## RGL3 Ral guanine nucleotide dissociation stimulator-like 3 in Homo sapiens

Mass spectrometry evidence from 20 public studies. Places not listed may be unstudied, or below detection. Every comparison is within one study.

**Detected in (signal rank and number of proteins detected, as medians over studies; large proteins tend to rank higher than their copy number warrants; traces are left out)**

- hCMEC/D3 cells [no. 890 of 3200 (1 study)]
- blastocyst [no. 2300 of 5800 (1 study)]
- 2-cell embryo [no. 2800 of 6100 (1 study)]
- germinal vesicle oocytes [no. 2900 of 6000 (1 study)]
- pancreatic islets [no. 4200 of 6900 (1 study)]
- TT cells [no. 4800 of 8100 (1 study)]
- HCT116 cells [no. 5300 of 9000 (2 studies, 3700 to 6900)]
- HEK293 cells [no. 7300 of 11000 (1 study)]

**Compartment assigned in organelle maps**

- cytosol [NCI-H1568 cells]

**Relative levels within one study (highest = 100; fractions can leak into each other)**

- T47D cells 100, BT-20 cells 62, HCC1143 cells 58, HCC1419 cells 55, down to SUM149PT cells 37
- MDA-MB-453 cells 100, SUM185PE cells 55, MDA-MB-468 cells 41, MDA-MB-231 cells 14, down to BT-549 cells 10

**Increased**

- adrenocortical tumour vs normal adrenal tissue [adrenal gland tissue from children]: 1.6x (n=32)
- day 17 of differentiation vs day 0 [human induced pluripotent stem cells differentiated into keratinocytes in culture]: 1.8x (n=5)

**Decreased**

- CB039 (24 h) vs DMSO [human HCT-116 colon cancer cells]: 1.6x (n=4)
- day 1 vs day 0 of neuronal differentiation [H9 human embryonic stem cells differentiating into induced neurons by NGN2 induction]: 1.6x (n=2)
- day 2 vs day 0 of neuronal differentiation [H9 human embryonic stem cells differentiating into induced neurons by NGN2 induction]: 2.7x (n=2)
- day 4 vs day 0 of neuronal differentiation [H9 human embryonic stem cells differentiating into induced neurons by NGN2 induction]: 4.5x (n=2)
- day 6 vs day 0 of neuronal differentiation [H9 human embryonic stem cells differentiating into induced neurons by NGN2 induction]: 3.7x (n=2); this study has 3 more such comparisons
- erdafitinib-resistant vs parental [human JMSU1 bladder cancer cells]: 2.2x (n=3)

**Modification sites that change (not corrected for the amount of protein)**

- S508 phosphorylation (Q3MIN7): 10% serum (10 min) vs untreated [human BT-474 cells]: 2.3x higher (n=4)
- S508 phosphorylation (Q3MIN7): 10% serum (10 min) vs untreated [human cardiac myocytes (HCM) in culture]: 6.1x higher (n=4)
- S512 phosphorylation (Q3MIN7): MRTX1257 (24 h) vs DMSO [human MIA PaCa-2 pancreatic cancer cells]: 1.4x higher (n=4)
- S555 phosphorylation (Q3MIN7): 10% serum (10 min) vs untreated [human BT-474 cells]: 23x lower (n=4)
- S555 phosphorylation (Q3MIN7): 10% serum (10 min) vs untreated [human ML-1 cells]: 6.5x lower (n=4)
- S569 phosphorylation (Q3MIN7): CT45 siRNA vs control siRNA, untreated [human 59M ovarian cancer cells]: 2x lower (n=4)
- S569 phosphorylation (Q3MIN7): 10% serum (10 min) vs untreated [human BT-474 cells]: 3x lower (n=4)
- S569 phosphorylation (Q3MIN7): 10% serum (10 min) vs untreated [human cardiac myocytes (HCM) in culture]: 5.9x lower (n=4)
- S569 phosphorylation (Q3MIN7): 10% serum (10 min) vs untreated [human DLD-1 cells]: 17x lower (n=4)
- S569 phosphorylation (Q3MIN7): MRTX1257 (24 h) vs DMSO [human NCI-H358 lung cancer cells]: 1.6x higher (n=4)
- S569 phosphorylation (Q3MIN7): 10% serum (10 min) vs untreated [human HaCaT cells]: 8.1x lower (n=4)
- S569 phosphorylation (Q3MIN7): MRTX1257 (24 h) vs DMSO [human MIA PaCa-2 pancreatic cancer cells]: 1.4x higher (n=4)
- S569 phosphorylation (Q3MIN7): 10% serum (10 min) vs untreated [human ML-1 cells]: 74x lower (n=4)
- S569 phosphorylation (Q3MIN7): cisplatin for 24 h vs untreated, V5 control cells [human OVCAR5 ovarian cancer cells]: 3.8x higher (n=4)
- S569 phosphorylation (Q3MIN7): cisplatin for 24 h vs untreated, V5-CT45 cells [human OVCAR5 ovarian cancer cells]: 2.5x higher (n=4)
- S569 and/or S573 phosphorylation (Q3MIN7): USP7 inhibitor (4 h) vs untreated [human retinal pigment epithelial cells]: 1.3x lower (n=2)
- S569 and/or S573 phosphorylation (Q3MIN7): DYRK1B-SFB overexpression (doxycycline, 36 h) vs DYRK1B control line [human RPE1 epithelial cells]: 1.4x higher (n=2)
- S573 phosphorylation (Q3MIN7): cisplatin for 24 h vs untreated, V5 control cells [human OVCAR5 ovarian cancer cells]: 3.2x higher (n=4)
- S573 phosphorylation (Q3MIN7): DYRK1A(WT)-SFB overexpression vs parental [human RPE-1 retinal pigment epithelial cells]: 1.3x lower (n=4)
- S591 phosphorylation (Q3MIN7): 10% serum (10 min) vs untreated [human BT-474 cells]: 2.8x higher (n=4)
- S591 phosphorylation (Q3MIN7): 10% serum (10 min) vs untreated [human ML-1 cells]: 5.8x higher (n=4)
- S601 phosphorylation (Q3MIN7): 10% serum (10 min) vs untreated [human BT-474 cells]: 2.2x higher (n=4)
- S601 phosphorylation (Q3MIN7): 10% serum (10 min) vs untreated [human ML-1 cells]: 4.1x higher (n=4)